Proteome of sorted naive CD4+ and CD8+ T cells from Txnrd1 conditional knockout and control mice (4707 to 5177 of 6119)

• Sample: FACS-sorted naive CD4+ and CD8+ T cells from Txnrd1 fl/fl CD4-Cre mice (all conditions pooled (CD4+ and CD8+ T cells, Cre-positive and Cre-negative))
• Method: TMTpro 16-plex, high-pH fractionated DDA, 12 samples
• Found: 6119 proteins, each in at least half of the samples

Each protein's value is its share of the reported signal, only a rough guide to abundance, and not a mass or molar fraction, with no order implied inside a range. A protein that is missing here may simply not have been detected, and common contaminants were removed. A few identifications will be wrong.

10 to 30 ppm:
• Abhd6
• Adck1
• Alg11
• Alyref2
• Amacr
• Arl6ip4
• Atg12
• Atp2b4
• Atp6v0c
• Atp6v1f
• Atp8a1
• Bcas3
• Bola3
• Brms1
• Cbll1
• Cbx8
• Ccnl2
• Cdyl
• Cep63
• Cfap36
• Chchd1
• Cit
• Coa3
• Coa6
• Coq6
• Ctsz
• Cyp20a1
• Cyth4
• Ddx28
• Dohh
• Dph1
• Esco1
• Ess2
• Fam98c
• Fbn1
• Fibp
• Fpgs
• Fut8
• Gatad1
• Gatb
• Gfi1
• Gga3
• Glcci1
• Golph3l
• Gon4l
• Gpatch11
• Gtse1
• Hid1
• Hps3
• Ifit1bl1
• Jak3
• Kansl1
• Kansl2
• Kmt5c
• Mapkapk3
• Mga
• Mis18bp1
• Mlycd
• Msrb2
• Mtg1
• Myo5a
• Naa16
• Napsa
• Nepro
• Nfatc3
• Noa1
• Npat
• Otud6b
• Paxx
• Pdia5
• Pex11b
• Pex19
• Pggt1b
• Plekha5
• Pmf1
• Pno1
• Poc1a
• Poc5
• Pop7
• Ppip5k2
• Pus7l
• Q91V76, Ester hydrolase C11orf54 homolog
• Qrsl1
• Qsox2
• Rab2b
• Rabl3
• Rdh14
• Rmnd1
• Rp2
• Rufy2
• Rybp
• Sgk3
• Sh2d3c
• Shprh
• Slc29a3
• Slc33a1
• Slf2
• Snap47
• Srf
• Stambp
• Stom
• Tab1
• Tank
• Taok2
• Tnrc6c
• Tor1a
• Traf7
• Tsc1
• Tsen15
• Ubac1
• Ube2g2
• Ufsp2
• Usf2
• Vmp1
• Vps16
• Wdr24
• Wdr55
• Wdr90
• Xdh
• Ybx2
• Zdhhc21
• Zfp26
• Znf146

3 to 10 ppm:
• Abcb8
• Abhd14b
• Actr6
• Adh1
• Adnp2
• Afg1l
• Akap10
• Aldh1l1
• Aldoc
• Alg1
• Als2
• Amdhd2
• Ankzf1
• Ap2s1
• Ap4e1
• Aptx
• Arhgap10
• Arhgap11a
• Arhgap31
• Arl2bp
• Arrb1
• Arsb
• Asb3
• Asdurf
• Atg16l1
• Avl9
• B3galt6
• Bach1
• Bap1
• Baz2b
• Bcl2l11
• Birc2
• Blm
• Bloc1s1
• Bnip1
• Brap
• Brca1
• C1galt1
• C1galt1c1
• Camkv
• Cant1
• Cars2
• Cav1
• Ccdc59
• Ccdc71
• Ccr7
• Cd2
• Cd37
• Cenpi
• Cenpl
• Cep152
• Chd9
• Chm
• Cib1
• Cir1
• Clip2
• Cog4
• Col10a1
• Commd2
• Commd5
• Crmp1
• Cryz
• Cst3
• Ctdsp1
• Cul4a
• Cutc
• Cwc27
• Dapp1
• Dhx57
• Dmac2
• Dnmt3b
• Dok1
• Dph6
• Dpp8
• Drosha
• Eaf1
• Ecd
• Edem1
• Eif1b
• Elf4
• Ephb2
• Ercc1
• Erf
• Ero1b
• Fam193b
• Fam221a
• Fam91a1
• Fbxl12
• Fbxo11
• Fbxo7
• Fbxw11
• Ganc
• Gatd1
• Gba1
• Gba2
• Gbp5
• Gcat
• Gcsh
• Gde1
• Gdpgp1
• Gemin2
• Gga2
• Gid4
• Gins2
• Glmn
• Gng2
• Golga7
• Gpr107
• Gtf2a1
• Gys1
• Hax1
• Heatr6
• Hif1an
• Hlcs
• Hmces
• Hmgcs2
• Hmgn3
• Homer3
• Hs1bp3
• Hsd17b7
• Hvcn1
• Ibtk
• Ift25
• Ift80
• Ing5
• Itgb3bp
• Jade3
• Jmjd6
• Katna1
• Kbtbd2
• Kctd1
• Kdm4a
• Kdm5b
• Kdm5c
• Kdsr
• Kif3b
• Kif7
• Klc4
• Kmt5b
• Knl1
• Knstrn
• Kyat1
• L3mbtl2
• Lat
• Lemd2
• Lig4
• Lime1
• Lpp
• Ltv1
• Lyrm7
• Lyz2
• Malt1
• Man1a2
• Man1b1
• Man2b2
• Map2k7
• Map4k2
• Mapkap1
• Mast3
• Mcm10
• Med27
• Melk
• Mief1
• Mindy2
• Mink1
• Mis12
• Mlf2
• Mocs1
• Mphosph9
• Mrpl32
• Mrpl58
• Msantd2
• Mtnd4
• Mtrfr
• Mvb12a
• Myh2
• Myo1e
• Nadk
• Naf1
• Nckap5l
• Ndufaf6
• Ndufaf7
• Nfix
• Nkap
• Nmt2
• Nopchap1
• Notch1
• Nrp1
• Odr4
• Ofd1
• Opa3
• Ormdl2
• Osbpl1a
• Osbpl5
• Oxa1l
• Oxnad1
• Oxr1
• Pars2
• Pask
• Pbx2
• Pced1b
• Pdk2
• Pdxp
• Peak1
• Pecr
• Pgghg
• Pias2
• Pias4
• Pigx
• Pkn2
• Pla2g4a
• Plcb2
• Pls3
• Pmvk
• Pnkd
• Pofut2
• Pole4
• Pot1
• Ppcs
• Ppp6r2
• Prdm15
• Prodh
• Prorp
• Proser1
• Prss34
• Ptdss2
• Q8BGC1, UPF0489 protein C5orf22 homolog
• Q9CR55, UPF0547 protein C16orf87 homolog
• Qtrt1
• Rab3d/Rab3c
• Rabgap1
• Rabggta
• Rabl6
• Rad18
• Ralgps2
• Rbm12b1
• Rbm33
• Rbm45
• Rcbtb1
• Rcor2
• Reep4
• Retreg3
• Rexo1
• Rfx3
• Rictor
• Rin3
• Rint1
• Rmnd5a
• Rps6kb2
• Rtn4ip1
• Sac3d1
• Scai
• Sec61g
• Secisbp2
• Senp6
• Setd1b
• Setdb2
• Shkbp1
• Shoc2
• Sik2
• Sirt5
• Ska2
• Sla
• Slc12a2
• Slc12a6/Slc12a4
• Slc25a32
• Smad3
• Smg5
• Smg6
• Smyd3
• Sntb2
• Snupn
• Spata13
• Srek1ip1
• Ssr3
• Stk11
• Stk39
• Stx8
• Supt3
• Surf2
• Tab2
• Taf1b
• Taf1c
• Taok1
• Tars3
• Tbc1d31
• Tbc1d4
• Tbc1d8b
• Tbrg1
• Telo2
• Tfap4
• Tfb1m
• Tha1
• Timm22
• Timm29
• Tinf2
• Tm9sf1
• Tmbim6
• Tmed3
• Tmem97
• Tnks1bp1
• Tnrc6a
• Tor2a
• Tpcn1
• Tppp3
• Tprkb
• Trappc1
• Trappc13
• Trappc2
• Trappc5
• Trappc9
• Trbv15
• Trmt10a
• Tsr2
• Tuba8
• Txk
• Tyw5
• Ube2j2
• Ube2t
• Uchl1
• Upf3b
• Uprt
• Uqcr10
• Uri1
• Usp28
• Vamp4
• Vps26c
• Vps37b
• Vps8
• Wars2
• Washc3
• Wdr41
• Wdr59
• Wdr73
• Wdtc1
• Xaf1
• Xylt2
• Ybx3
• Zbtb7b
• Zeb1
• Znf131
• Znf428
• Znf451
• Znf518a
• Znf598
• Zng1
• Znhit1
• Znhit3